## PREP – Uncharacterized protein, Cavia porcellus [H0VLA8]

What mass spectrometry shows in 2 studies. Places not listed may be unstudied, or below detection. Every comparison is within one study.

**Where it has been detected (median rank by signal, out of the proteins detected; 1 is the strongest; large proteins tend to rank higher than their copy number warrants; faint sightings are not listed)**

- choroid | #180 of 6700 (1 study)
- sclera | #220 of 6100 (1 study)
- retina | #240 of 6600 (1 study)
- cochlea | #870 of 1300 (1 study)